# Gallus gallus AGK (Acylglycerol kinase, mitochondrial) [A0A1L1RSS5]

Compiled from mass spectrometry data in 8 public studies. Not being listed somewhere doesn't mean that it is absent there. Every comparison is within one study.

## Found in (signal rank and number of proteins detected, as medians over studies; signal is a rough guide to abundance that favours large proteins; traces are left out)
• midbrain: no. 1100 of 5800 (1 study)
• liver: no. 1100 of 5300 (1 study)
• brain: no. 1500 of 6300 (1 study)
• chondrogenic micromass culture: no. 1700 of 5900 (1 study)
• DT40 cells: no. 2200 of 5100 (2 studies, 2100 to 2300)
• bursa of Fabricius (Gallus gallus with Reticuloendotheliosis virus): no. 3800 of 5600 (1 study)

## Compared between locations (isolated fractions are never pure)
• Gallus gallus embryo cells; migrasomes (trypsin) vs cell body: 1.5-fold higher (n=2)